== TCDM_00642 methylcrotonoyl-CoA carboxylase, Trypanosoma cruzi ==

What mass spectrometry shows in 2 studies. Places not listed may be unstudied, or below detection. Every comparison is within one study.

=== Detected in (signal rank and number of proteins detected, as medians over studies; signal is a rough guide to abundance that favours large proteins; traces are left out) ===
cultured cells | rank 700 of 3400 (2 studies, 530 to 870)
cultured cells (Trypanosoma cruzi with Rattus norvegicus) | rank 790 of 3100 (1 study)

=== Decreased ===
amastigotes vs epimastigotes, in Trypanosoma cruzi Sylvio X10 amastigotes purified from infected H9-C2 cardiomyocyte cultures vs Trypanosoma cruzi Sylvio X10 epimastigotes from axenic culture: 1.5-fold (n=4)
cell-derived trypomastigotes vs epimastigotes, in Trypanosoma cruzi Sylvio X10 cell culture-derived trypomastigotes from infected H9-C2 cardiomyocyte cultures vs Trypanosoma cruzi Sylvio X10 epimastigotes from axenic culture: 2-fold (n=4)